# Homo sapiens Protein sprouty homolog 3 (SPRY3)

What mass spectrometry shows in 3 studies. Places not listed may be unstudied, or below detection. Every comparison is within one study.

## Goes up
rosiglitazone vs DMSO (8 days), in in vitro differentiated human SGBS adipocytes: 2.6x (n=3)
10 µM TBBPS vs DMSO (8 days), in in vitro differentiated human SGBS adipocytes: 2.3x (n=4)

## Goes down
10 µM TBBPA vs DMSO (8 days), in in vitro differentiated human SGBS adipocytes: quantified only in DMSO 8 days (n=4)
10 µM TCBPA vs DMSO (8 days), in in vitro differentiated human SGBS adipocytes: quantified only in DMSO 8 days (n=4)

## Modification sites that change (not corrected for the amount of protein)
S274 phosphorylation (O43610): cisplatin for 24 h vs untreated, V5 control cells, in human OVCAR5 ovarian cancer cells: 2.1x higher (n=4)
S274 phosphorylation (O43610): vvDD-IL2 vaccinia virus infection vs mock, in human PANC-1 pancreatic carcinoma cells: 1.6x higher (n=4)
S277 phosphorylation (O43610): cisplatin for 24 h vs untreated, V5 control cells, in human OVCAR5 ovarian cancer cells: 1.9x higher (n=4)
S277 phosphorylation (O43610): cisplatin for 24 h vs untreated, V5-CT45 cells, in human OVCAR5 ovarian cancer cells: 2x higher (n=4)
S277 phosphorylation (O43610): vvDD-IL2 vaccinia virus infection vs mock, in human PANC-1 pancreatic carcinoma cells: 2.3x higher (n=4)